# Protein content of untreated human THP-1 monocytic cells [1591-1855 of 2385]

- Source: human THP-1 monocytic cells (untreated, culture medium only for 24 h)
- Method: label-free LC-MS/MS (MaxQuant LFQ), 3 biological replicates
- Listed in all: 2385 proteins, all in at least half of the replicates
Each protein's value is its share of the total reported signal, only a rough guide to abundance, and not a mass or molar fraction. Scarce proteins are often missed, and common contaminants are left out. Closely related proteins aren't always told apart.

| rank | gene | accession | protein | abundance (ppm) | detected in |
| --- | --- | --- | --- | --- | --- |
| 1591 | IST1 | P53990 | IST1 homolog | 45 | 3/3 |
| 1592 | AASDHPPT | Q9NRN7 | L-aminoadipate-semialdehyde dehydrogenase-phosphopantetheinyl transferase | 45 | 3/3 |
| 1593 | KPNA6/KPNA5 | O60684 | Importin subunit alpha-7 | 45 | 3/3 |
| 1594 | MTREX | P42285 | Exosome RNA helicase MTR4 | 45 | 2/3 |
| 1595 | SSNA1 | O43805 | Microtubule nucleation factor SSNA1 | 45 | 3/3 |
| 1596 | DUSP23 | Q9BVJ7 | Dual specificity protein phosphatase 23 | 45 | 3/3 |
| 1597 | TYMS | P04818 | Thymidylate synthase | 45 | 3/3 |
| 1598 | CBS | P35520 | Cystathionine beta-synthase | 44 | 3/3 |
| 1599 | PCYT1A/PCYT1B | P49585 | Choline-phosphate cytidylyltransferase A | 44 | 3/3 |
| 1600 | ABCD1 | P33897 | ATP-binding cassette sub-family D member 1 | 44 | 3/3 |
| 1601 | FKBP8 | Q14318 | Peptidyl-prolyl cis-trans isomerase FKBP8 | 44 | 3/3 |
| 1602 | SLC7A5 | Q01650 | Large neutral amino acids transporter small subunit 1 | 44 | 3/3 |
| 1603 | ZEB2 | O60315 | Zinc finger E-box-binding homeobox 2 | 44 | 3/3 |
| 1604 | LSS | P48449 | Lanosterol synthase | 44 | 3/3 |
| 1605 | KIF2A | O00139 | Kinesin-like protein KIF2A | 44 | 3/3 |
| 1606 | FCGRT | P55899 | IgG receptor FcRn large subunit p51 | 44 | 3/3 |
| 1607 | ARL8A | Q96BM9 | ADP-ribosylation factor-like protein 8A | 44 | 3/3 |
| 1608 | KIF2C | Q99661 | Kinesin-like protein KIF2C | 44 | 3/3 |
| 1609 | DDX27 | Q96GQ7 | Probable ATP-dependent RNA helicase DDX27 | 44 | 3/3 |
| 1610 | CARS2 | Q9HA77 | Probable cysteine--tRNA ligase, mitochondrial | 44 | 3/3 |
| 1611 | IK | Q13123 | Protein Red | 44 | 3/3 |
| 1612 | ECM1 | Q16610 | Extracellular matrix protein 1 | 44 | 3/3 |
| 1613 | KDM3B | Q7LBC6 | Lysine-specific demethylase 3B | 44 | 3/3 |
| 1614 | CYB5A | P00167 | Cytochrome b5 | 44 | 3/3 |
| 1615 | TECR | Q9NZ01 | Very-long-chain enoyl-CoA reductase | 43 | 3/3 |
| 1616 | LARP7 | Q4G0J3 | La-related protein 7 | 43 | 3/3 |
| 1617 | COL9A2 | Q14055 | Collagen alpha-2(IX) chain | 43 | 3/3 |
| 1618 | CZIB | Q9NWV4 | CXXC motif containing zinc binding protein | 43 | 2/3 |
| 1619 | CHRAC1 | Q9NRG0 | Chromatin accessibility complex protein 1 | 43 | 3/3 |
| 1620 | OPLAH | O14841 | 5-oxoprolinase | 43 | 3/3 |
| 1621 | UBA3 | Q8TBC4 | NEDD8-activating enzyme E1 catalytic subunit | 43 | 3/3 |
| 1622 | BAZ1B | Q9UIG0 | Tyrosine-protein kinase BAZ1B | 43 | 3/3 |
| 1623 | EIF2B2 | P49770 | Translation initiation factor eIF2B subunit beta | 43 | 2/3 |
| 1624 | SLC16A1 | P53985 | Monocarboxylate transporter 1 | 43 | 3/3 |
| 1625 | DIABLO | Q9NR28 | Diablo IAP-binding mitochondrial protein | 43 | 3/3 |
| 1626 | IRF5 | Q13568 | Interferon regulatory factor 5 | 43 | 3/3 |
| 1627 | BRI3BP | Q8WY22 | BRI3-binding protein | 43 | 3/3 |
| 1628 | GLRX3 | O76003 | Glutaredoxin-3 | 43 | 3/3 |
| 1629 | BIN2 | Q9UBW5 | Bridging integrator 2 | 43 | 3/3 |
| 1630 | RFC4 | P35249 | Replication factor C subunit 4 | 43 | 3/3 |
| 1631 | WASHC5 | Q12768 | WASH complex subunit 5 | 43 | 3/3 |
| 1632 | PPP1R8 | Q12972 | Nuclear inhibitor of protein phosphatase 1 | 42 | 3/3 |
| 1633 | GOLGA3 | Q08378 | Golgin subfamily A member 3 | 42 | 3/3 |
| 1634 | KPNA4 | O00629 | Importin subunit alpha-3 | 42 | 3/3 |
| 1635 | RTRAF | Q9Y224 | RNA transcription, translation and transport factor protein | 42 | 3/3 |
| 1636 | ACSL4 | O60488 | Long-chain-fatty-acid--CoA ligase 4 | 42 | 3/3 |
| 1637 | FMNL1 | O95466 | Formin-like protein 1 | 42 | 2/3 |
| 1638 | POGZ | Q7Z3K3 | Pogo transposable element with ZNF domain | 42 | 3/3 |
| 1639 | SNX12 | Q9UMY4 | Sorting nexin-12 | 42 | 3/3 |
| 1640 | SRA1 | Q9HD15 | Steroid receptor RNA activator 1 | 42 | 3/3 |
| 1641 | PRCC | Q92733 | Proline-rich protein PRCC | 42 | 3/3 |
| 1642 | APBB1IP | Q7Z5R6 | Amyloid beta A4 precursor protein-binding family B member 1-interacting protein | 42 | 3/3 |
| 1643 | NCAPG | Q9BPX3 | Condensin complex subunit 3 | 42 | 3/3 |
| 1644 | BOLA2 | Q9H3K6 | BolA-like protein 2 | 41 | 2/3 |
| 1645 | CHAMP1 | Q96JM3 | Chromosome alignment-maintaining phosphoprotein 1 | 41 | 3/3 |
| 1646 | ADNP | Q9H2P0 | Activity-dependent neuroprotector homeobox protein | 41 | 3/3 |
| 1647 | NAE1 | Q13564 | NEDD8-activating enzyme E1 regulatory subunit | 41 | 3/3 |
| 1648 | TPX2 | Q9ULW0 | Targeting protein for Xklp2 | 41 | 3/3 |
| 1649 | PPP1R12A | O14974 | Protein phosphatase 1 regulatory subunit 12A | 41 | 3/3 |
| 1650 | STX4 | Q12846 | Syntaxin-4 | 41 | 3/3 |
| 1651 | IFI35 | P80217 | Interferon-induced 35 kDa protein | 41 | 3/3 |
| 1652 | GIGYF2 | Q6Y7W6 | GRB10-interacting GYF protein 2 | 41 | 3/3 |
| 1653 | ATP5MK | Q96IX5 | ATP synthase F(0) complex subunit k, mitochondrial | 41 | 2/3 |
| 1654 | CBX1 | P83916 | Chromobox protein homolog 1 | 41 | 3/3 |
| 1655 | CDKN2AIP | Q9NXV6 | CDKN2A-interacting protein | 41 | 3/3 |
| 1656 | CIAPIN1 | Q6FI81 | Anamorsin | 41 | 2/3 |
| 1657 | CD2AP | Q9Y5K6 | CD2-associated protein | 41 | 3/3 |
| 1658 | ARAP1 | Q96P48 | Arf-GAP with Rho-GAP domain, ANK repeat and PH domain-containing protein 1 | 40 | 3/3 |
| 1659 | ACTR1A | P61163 | Alpha-centractin | 40 | 3/3 |
| 1660 | MPP1 | Q00013 | 55 kDa erythrocyte membrane protein | 40 | 3/3 |
| 1661 | NCAM2 | O15394 | Neural cell adhesion molecule 2 | 40 | 3/3 |
| 1662 | BAX | Q07812 | Apoptosis regulator BAX | 40 | 2/3 |
| 1663 | HEATR3 | Q7Z4Q2 | HEAT repeat-containing protein 3 | 40 | 3/3 |
| 1664 | BRD4 | O60885 | Bromodomain-containing protein 4 | 40 | 3/3 |
| 1665 | NPLOC4 | Q8TAT6 | Nuclear protein localization protein 4 homolog | 40 | 3/3 |
| 1666 | XPO5 | Q9HAV4 | Exportin-5 | 40 | 3/3 |
| 1667 | GOLGB1 | Q14789 | Golgin subfamily B member 1 | 40 | 3/3 |
| 1668 | RAB11FIP1 | Q6WKZ4 | Rab11 family-interacting protein 1 | 40 | 3/3 |
| 1669 | P4HA1 | P13674 | Prolyl 4-hydroxylase subunit alpha-1 | 39 | 3/3 |
| 1670 | ATP6V1C1 | P21283 | V-type proton ATPase subunit C 1 | 39 | 3/3 |
| 1671 | SRGAP2 | O75044 | SLIT-ROBO Rho GTPase-activating protein 2 | 39 | 3/3 |
| 1672 | NDUFS2 | O75306 | NADH dehydrogenase [ubiquinone] iron-sulfur protein 2, mitochondrial | 39 | 3/3 |
| 1673 | UBE2A | P49459 | Ubiquitin-conjugating enzyme E2 A | 39 | 3/3 |
| 1674 | DPY30 | Q9C005 | Protein dpy-30 homolog | 39 | 3/3 |
| 1675 | DDX56 | Q9NY93 | Probable ATP-dependent RNA helicase DDX56 | 39 | 3/3 |
| 1676 | PDIA5 | Q14554 | Protein disulfide-isomerase A5 | 39 | 3/3 |
| 1677 | BMP8A/BMP8B | Q7Z5Y6 | Bone morphogenetic protein 8A | 38 | 3/3 |
| 1678 | SARS2 | Q9NP81 | Serine--tRNA ligase, mitochondrial | 38 | 3/3 |
| 1679 | PRKAR1A | P10644 | cAMP-dependent protein kinase type I-alpha regulatory subunit | 38 | 3/3 |
| 1680 | RAD21 | O60216 | Double-strand-break repair protein rad21 homolog | 38 | 3/3 |
| 1681 | NTPCR | Q9BSD7 | Cancer-related nucleoside-triphosphatase | 38 | 3/3 |
| 1682 | UQCRQ | O14949 | Cytochrome b-c1 complex subunit 8 | 38 | 3/3 |
| 1683 | GRAMD4 | Q6IC98 | GRAM domain-containing protein 4 | 38 | 3/3 |
| 1684 | LIMA1 | Q9UHB6 | LIM domain and actin-binding protein 1 | 38 | 3/3 |
| 1685 | UTP18 | Q9Y5J1 | U3 small nucleolar RNA-associated protein 18 homolog | 38 | 3/3 |
| 1686 | TMEM33 | P57088 | Transmembrane protein 33 | 38 | 3/3 |
| 1687 | PDXDC1 | Q6P996 | Pyridoxal-dependent decarboxylase domain-containing protein 1 | 38 | 3/3 |
| 1688 | PPME1 | Q9Y570 | Protein phosphatase methylesterase 1 | 38 | 3/3 |
| 1689 | PTPRJ | Q12913 | Receptor-type tyrosine-protein phosphatase eta | 38 | 2/3 |
| 1690 | EPN1 | Q9Y6I3 | Epsin-1 | 38 | 3/3 |
| 1691 | FDFT1 | P37268 | Squalene synthase | 38 | 3/3 |
| 1692 | CUL1 | Q13616 | Cullin-1 | 38 | 3/3 |
| 1693 | HTATSF1 | O43719 | 17S U2 SnRNP complex component HTATSF1 | 37 | 3/3 |
| 1694 | LTV1 | Q96GA3 | Protein LTV1 homolog | 37 | 3/3 |
| 1695 | WNK1 | Q9H4A3 | Serine/threonine-protein kinase WNK1 | 37 | 3/3 |
| 1696 | XRCC1 | P18887 | DNA repair protein XRCC1 | 37 | 3/3 |
| 1697 | USP15 | Q9Y4E8 | Ubiquitin carboxyl-terminal hydrolase 15 | 37 | 3/3 |
| 1698 | CHP1 | Q99653 | Calcineurin B homologous protein 1 | 37 | 3/3 |
| 1699 | SLC2A1 | P11166 | Solute carrier family 2, facilitated glucose transporter member 1 | 37 | 2/3 |
| 1700 | MAPRE2 | Q15555 | Microtubule-associated protein RP/EB family member 2 | 37 | 3/3 |
| 1701 | TST | Q16762 | Thiosulfate sulfurtransferase | 37 | 3/3 |
| 1702 | RABGGTA | Q92696 | Geranylgeranyl transferase type-2 subunit alpha | 37 | 3/3 |
| 1703 | SMAP | O00193 | Small acidic protein | 37 | 3/3 |
| 1704 | USP39 | Q53GS9 | Ubiquitin carboxyl-terminal hydrolase 39 | 37 | 3/3 |
| 1705 | GMIP | Q9P107 | GEM-interacting protein | 37 | 3/3 |
| 1706 | DOK3 | Q7L591 | Docking protein 3 | 37 | 3/3 |
| 1707 | MARCKSL1 | P49006 | MARCKS-related protein | 37 | 2/3 |
| 1708 | RNF20 | Q5VTR2 | E3 ubiquitin-protein ligase BRE1A | 37 | 3/3 |
| 1709 | USP19 | O94966 | Ubiquitin carboxyl-terminal hydrolase 19 | 37 | 3/3 |
| 1710 | PDXK | O00764 | Pyridoxal kinase | 37 | 3/3 |
| 1711 | STX12 | Q86Y82 | Syntaxin-12 | 37 | 2/3 |
| 1712 | DIDO1 | Q9BTC0 | Death-inducer obliterator 1 | 36 | 3/3 |
| 1713 | VAMP7 | P51809 | Vesicle-associated membrane protein 7 | 36 | 3/3 |
| 1714 | SIRPA/SIRPB1 | P78324 | Tyrosine-protein phosphatase non-receptor type substrate 1 | 36 | 3/3 |
| 1715 | DDI2 | Q5TDH0 | Protein DDI1 homolog 2 | 36 | 3/3 |
| 1716 | CPVL | Q9H3G5 | Probable serine carboxypeptidase CPVL | 36 | 3/3 |
| 1717 | ACTL6A | O96019 | Actin-like protein 6A | 36 | 2/3 |
| 1718 | LANCL1 | O43813 | Glutathione S-transferase LANCL1 | 36 | 3/3 |
| 1719 | GNL3 | Q9BVP2 | Guanine nucleotide-binding protein-like 3 | 36 | 2/3 |
| 1720 | NVL | O15381 | Nuclear valosin-containing protein-like | 36 | 3/3 |
| 1721 | PTPN1 | P18031 | Tyrosine-protein phosphatase non-receptor type 1 | 36 | 3/3 |
| 1722 | GTPBP4 | Q9BZE4 | GTP-binding protein 4 | 36 | 3/3 |
| 1723 | SSH3 | Q8TE77 | Protein phosphatase Slingshot homolog 3 | 36 | 3/3 |
| 1724 | PCK2 | Q16822 | Phosphoenolpyruvate carboxykinase [GTP], mitochondrial | 36 | 3/3 |
| 1725 | RCOR1 | Q9UKL0 | REST corepressor 1 | 36 | 3/3 |
| 1726 | PWP2 | Q15269 | Periodic tryptophan protein 2 homolog | 36 | 3/3 |
| 1727 | H1-10 | Q92522 | Histone H1.10 | 35 | 3/3 |
| 1728 | PRKCB | P05771 | Protein kinase C beta type | 35 | 3/3 |
| 1729 | SUPT5H | O00267 | Transcription elongation factor SPT5 | 35 | 3/3 |
| 1730 | NME3 | Q13232 | Nucleoside diphosphate kinase 3 | 35 | 3/3 |
| 1731 | IGBP1 | P78318 | Immunoglobulin-binding protein 1 | 35 | 3/3 |
| 1732 | MDN1 | Q9NU22 | Midasin | 35 | 3/3 |
| 1733 | TACC3 | Q9Y6A5 | Transforming acidic coiled-coil-containing protein 3 | 35 | 3/3 |
| 1734 | PNKP | Q96T60 | Bifunctional polynucleotide phosphatase/kinase | 35 | 3/3 |
| 1735 | ACAA2 | P42765 | 3-ketoacyl-CoA thiolase, mitochondrial | 35 | 3/3 |
| 1736 | SUGP2 | Q8IX01 | SURP and G-patch domain-containing protein 2 | 35 | 3/3 |
| 1737 | SUCLA2 | Q9P2R7 | Succinate--CoA ligase [ADP-forming] subunit beta, mitochondrial | 35 | 2/3 |
| 1738 | MFF | Q9GZY8 | Mitochondrial fission factor | 35 | 3/3 |
| 1739 | EVL | Q9UI08 | Ena/VASP-like protein | 35 | 2/3 |
| 1740 | ERLIN1 | O75477 | Erlin-1 | 35 | 3/3 |
| 1741 | NEMF | O60524 | Ribosome quality control complex subunit NEMF | 35 | 3/3 |
| 1742 | ETHE1 | O95571 | Persulfide dioxygenase ETHE1, mitochondrial | 35 | 3/3 |
| 1743 | SCYL1 | Q96KG9 | N-terminal kinase-like protein | 35 | 3/3 |
| 1744 | PRKCA | P17252 | Protein kinase C alpha type | 34 | 3/3 |
| 1745 | TNFAIP2 | Q03169 | Tumor necrosis factor alpha-induced protein 2 | 34 | 3/3 |
| 1746 | ZNF638 | Q14966 | Zinc finger protein 638 | 34 | 3/3 |
| 1747 | ZW10 | O43264 | Centromere/kinetochore protein zw10 homolog | 34 | 3/3 |
| 1748 | GUSB | P08236 | Beta-glucuronidase | 34 | 3/3 |
| 1749 | ADH5 | P11766 | Alcohol dehydrogenase class-3 | 34 | 2/3 |
| 1750 | RIF1 | Q5UIP0 | Telomere-associated protein RIF1 | 34 | 3/3 |
| 1751 | GGA2 | Q9UJY4 | ADP-ribosylation factor-binding protein GGA2 | 34 | 3/3 |
| 1752 | PTPA | Q15257 | Serine/threonine-protein phosphatase 2A activator | 34 | 3/3 |
| 1753 | TUBGCP2 | Q9BSJ2 | Gamma-tubulin complex component 2 | 34 | 3/3 |
| 1754 | FTSJ3 | Q8IY81 | pre-rRNA 2'-O-ribose RNA methyltransferase FTSJ3 | 34 | 3/3 |
| 1755 | STT3B | Q8TCJ2 | Dolichyl-diphosphooligosaccharide--protein glycosyltransferase subunit STT3B | 34 | 2/3 |
| 1756 | NDUFA2 | O43678 | NADH dehydrogenase [ubiquinone] 1 alpha subcomplex subunit 2 | 34 | 3/3 |
| 1757 | WBP11 | Q9Y2W2 | WW domain-binding protein 11 | 34 | 2/3 |
| 1758 | POGLUT3 | Q7Z4H8 | Protein O-glucosyltransferase 3 | 34 | 3/3 |
| 1759 | POLR1C | O15160 | DNA-directed RNA polymerases I and III subunit RPAC1 | 34 | 3/3 |
| 1760 | ELP3 | Q9H9T3 | Elongator complex protein 3 | 34 | 3/3 |
| 1761 | EEF1A2 | Q05639 | Elongation factor 1-alpha 2 | 34 | 2/3 |
| 1762 | ALCAM | Q13740 | CD166 antigen | 34 | 3/3 |
| 1763 | DUSP3 | P51452 | Dual specificity protein phosphatase 3 | 34 | 2/3 |
| 1764 | PTDSS1 | P48651 | Phosphatidylserine synthase 1 | 34 | 3/3 |
| 1765 | NUP88 | Q99567 | Nuclear pore complex protein Nup88 | 33 | 3/3 |
| 1766 | DFFA | O00273 | DNA fragmentation factor subunit alpha | 33 | 3/3 |
| 1767 | DHX38 | Q92620 | Pre-mRNA-splicing factor ATP-dependent RNA helicase PRP16 | 33 | 3/3 |
| 1768 | PCYT2 | Q99447 | Ethanolamine-phosphate cytidylyltransferase | 33 | 3/3 |
| 1769 | MESD | Q14696 | LRP chaperone MESD | 33 | 3/3 |
| 1770 | SRP54 | P61011 | Signal recognition particle subunit SRP54 | 33 | 3/3 |
| 1771 | NIBAN1 | Q9BZQ8 | Protein Niban 1 | 33 | 3/3 |
| 1772 | NCLN | Q969V3 | BOS complex subunit NCLN | 33 | 2/3 |
| 1773 | NTMT1 | Q9BV86 | N-terminal Xaa-Pro-Lys N-methyltransferase 1 | 33 | 3/3 |
| 1774 | CEBPD | P49716 | CCAAT/enhancer-binding protein delta | 33 | 3/3 |
| 1775 | VPS26B | Q4G0F5 | Vacuolar protein sorting-associated protein 26B | 33 | 3/3 |
| 1776 | SDF4 | Q9BRK5 | 45 kDa calcium-binding protein | 33 | 3/3 |
| 1777 | PNPO | Q9NVS9 | Pyridoxine-5'-phosphate oxidase | 33 | 2/3 |
| 1778 | RTN3 | O95197 | Reticulon-3 | 33 | 3/3 |
| 1779 | PDE12 | Q6L8Q7 | 2',5'-phosphodiesterase 12 | 33 | 3/3 |
| 1780 | CHD1L | Q86WJ1 | Chromodomain-helicase-DNA-binding protein 1-like | 33 | 3/3 |
| 1781 | CHTOP | Q9Y3Y2 | Chromatin target of PRMT1 protein | 33 | 2/3 |
| 1782 | RPS4Y1 | P22090 | Small ribosomal subunit protein eS4, Y isoform 1 | 33 | 2/3 |
| 1783 | PPIF | P30405 | Peptidyl-prolyl cis-trans isomerase F, mitochondrial | 33 | 3/3 |
| 1784 | RER1 | O15258 | Protein RER1 | 33 | 2/3 |
| 1785 | UBXN7 | O94888 | UBX domain-containing protein 7 | 33 | 3/3 |
| 1786 | RBM17 | Q96I25 | Splicing factor 45 | 33 | 3/3 |
| 1787 | RALA | P11233 | Ras-related protein Ral-A | 33 | 3/3 |
| 1788 | MTHFD2 | P13995 | Bifunctional methylenetetrahydrofolate dehydrogenase/cyclohydrolase, mitochondrial | 32 | 3/3 |
| 1789 | MOB1A/MOB1B | Q9H8S9 | MOB kinase activator 1A | 32 | 3/3 |
| 1790 | ARL6IP5 | O75915 | PRA1 family protein 3 | 32 | 2/3 |
| 1791 | MTA1 | Q13330 | Metastasis-associated protein MTA1 | 32 | 3/3 |
| 1792 | FAU | P62861 | Ubiquitin-like FUBI-ribosomal protein eS30 fusion protein | 32 | 3/3 |
| 1793 | ARMC8 | Q8IUR7 | Armadillo repeat-containing protein 8 | 32 | 3/3 |
| 1794 | NOL6 | Q9H6R4 | Nucleolar protein 6 | 32 | 3/3 |
| 1795 | EPB41 | P11171 | Protein 4.1 | 32 | 3/3 |
| 1796 | DHRS9 | Q9BPW9 | Dehydrogenase/reductase SDR family member 9 | 32 | 3/3 |
| 1797 | CSNK2A2 | P19784 | Casein kinase II subunit alpha' | 32 | 3/3 |
| 1798 | ERMP1 | Q7Z2K6 | Endoplasmic reticulum metallopeptidase 1 | 32 | 2/3 |
| 1799 | PAF1 | Q8N7H5 | RNA polymerase II-associated factor 1 homolog | 32 | 3/3 |
| 1800 | IKBKB | O14920 | Inhibitor of nuclear factor kappa-B kinase subunit beta | 32 | 3/3 |
| 1801 | INTS1 | Q8N201 | Integrator complex subunit 1 | 32 | 3/3 |
| 1802 | CARM1 | Q86X55 | Histone-arginine methyltransferase CARM1 | 32 | 3/3 |
| 1803 | MSRA | Q9UJ68 | Mitochondrial peptide methionine sulfoxide reductase | 32 | 2/3 |
| 1804 | TRIP13 | Q15645 | Pachytene checkpoint protein 2 homolog | 32 | 3/3 |
| 1805 | KRI1 | Q8N9T8 | Protein KRI1 homolog | 31 | 3/3 |
| 1806 | SATB2 | Q9UPW6 | DNA-binding protein SATB2 | 31 | 2/3 |
| 1807 | PTBP3 | O95758 | Polypyrimidine tract-binding protein 3 | 31 | 3/3 |
| 1808 | PHPT1 | Q9NRX4 | 14 kDa phosphohistidine phosphatase | 31 | 3/3 |
| 1809 | TIA1 | P31483 | Cytotoxic granule associated RNA binding protein TIA1 | 31 | 2/3 |
| 1810 | METTL3 | Q86U44 | N(6)-adenosine-methyltransferase catalytic subunit METTL3 | 31 | 3/3 |
| 1811 | MTM1 | Q13496 | Myotubularin | 31 | 3/3 |
| 1812 | THOC2 | Q8NI27 | THO complex subunit 2 | 31 | 3/3 |
| 1813 | SAFB2 | Q14151 | Scaffold attachment factor B2 | 31 | 3/3 |
| 1814 | SH3GL1 | Q99961 | Endophilin-A2 | 31 | 2/3 |
| 1815 | TOR4A | Q9NXH8 | Torsin-4A | 31 | 3/3 |
| 1816 | DNAJC9 | Q8WXX5 | DnaJ homolog subfamily C member 9 | 31 | 3/3 |
| 1817 | ARHGAP30 | Q7Z6I6 | Rho GTPase-activating protein 30 | 31 | 2/3 |
| 1818 | OAT | P04181 | Ornithine aminotransferase, mitochondrial | 31 | 3/3 |
| 1819 | POU2F1 | P14859 | POU domain, class 2, transcription factor 1 | 31 | 3/3 |
| 1820 | PREB | Q9HCU5 | Guanine nucleotide-exchange factor SEC12 | 31 | 3/3 |
| 1821 | SKAP2 | O75563 | Src kinase-associated phosphoprotein 2 | 31 | 3/3 |
| 1822 | EIF2AK2 | P19525 | Interferon-induced, double-stranded RNA-activated protein kinase | 31 | 3/3 |
| 1823 | COPS2 | P61201 | COP9 signalosome complex subunit 2 | 31 | 3/3 |
| 1824 | MAGED2 | Q9UNF1 | Melanoma-associated antigen D2 | 31 | 3/3 |
| 1825 | NUP37 | Q8NFH4 | Nucleoporin Nup37 | 31 | 3/3 |
| 1826 | IDI1 | Q13907 | Isopentenyl-diphosphate Delta-isomerase 1 | 31 | 2/3 |
| 1827 | PRPF31 | Q8WWY3 | U4/U6 small nuclear ribonucleoprotein Prp31 | 31 | 3/3 |
| 1828 | NUP153 | P49790 | Nuclear pore complex protein Nup153 | 31 | 3/3 |
| 1829 | CHMP5 | Q9NZZ3 | Charged multivesicular body protein 5 | 30 | 2/3 |
| 1830 | CCS | O14618 | Copper chaperone for superoxide dismutase | 30 | 3/3 |
| 1831 | CNP | P09543 | 2',3'-cyclic-nucleotide 3'-phosphodiesterase | 30 | 3/3 |
| 1832 | TSG101 | Q99816 | Tumor susceptibility gene 101 protein | 30 | 3/3 |
| 1833 | DDX24 | Q9GZR7 | ATP-dependent RNA helicase DDX24 | 30 | 3/3 |
| 1834 | BCAS2 | O75934 | Pre-mRNA-splicing factor SPF27 | 30 | 2/3 |
| 1835 | ATG7 | O95352 | Ubiquitin-like modifier-activating enzyme ATG7 | 30 | 3/3 |
| 1836 | PICALM | Q13492 | Phosphatidylinositol-binding clathrin assembly protein | 30 | 3/3 |
| 1837 | SRP19 | P09132 | Signal recognition particle 19 kDa protein | 30 | 2/3 |
| 1838 | COX7A2 | P14406 | Cytochrome c oxidase subunit 7A2, mitochondrial | 30 | 2/3 |
| 1839 | TP53BP1 | Q12888 | TP53-binding protein 1 | 30 | 3/3 |
| 1840 | IRF3 | Q14653 | Interferon regulatory factor 3 | 30 | 2/3 |
| 1841 | ZNF598 | Q86UK7 | E3 ubiquitin-protein ligase ZNF598 | 30 | 3/3 |
| 1842 | HDGFL2 | Q7Z4V5 | Hepatoma-derived growth factor-related protein 2 | 30 | 2/3 |
| 1843 | BLVRB | P30043 | Flavin reductase (NADPH) | 29 | 3/3 |
| 1844 | AP3S1 | Q92572 | AP-3 complex subunit sigma-1 | 29 | 2/3 |
| 1845 | TBC1D13 | Q9NVG8 | TBC1 domain family member 13 | 29 | 3/3 |
| 1846 | RIDA | P52758 | 2-iminobutanoate/2-iminopropanoate deaminase | 29 | 2/3 |
| 1847 | PSMG1 | O95456 | Proteasome assembly chaperone 1 | 29 | 2/3 |
| 1848 | RPS6KA3 | P51812 | Ribosomal protein S6 kinase alpha-3 | 29 | 3/3 |
| 1849 | NUP62 | P37198 | Nuclear pore glycoprotein p62 | 29 | 3/3 |
| 1850 | PDCL3 | Q9H2J4 | Phosducin-like protein 3 | 29 | 3/3 |
| 1851 | MRC2 | Q9UBG0 | C-type mannose receptor 2 | 29 | 3/3 |
| 1852 | STRN | O43815 | Striatin | 29 | 3/3 |
| 1853 | STUB1 | Q9UNE7 | E3 ubiquitin-protein ligase CHIP | 29 | 2/3 |
| 1854 | CSTF3 | Q12996 | Cleavage stimulation factor subunit 3 | 29 | 3/3 |
| 1855 | MRPL49 | Q13405 | Large ribosomal subunit protein mL49 | 29 | 3/3 |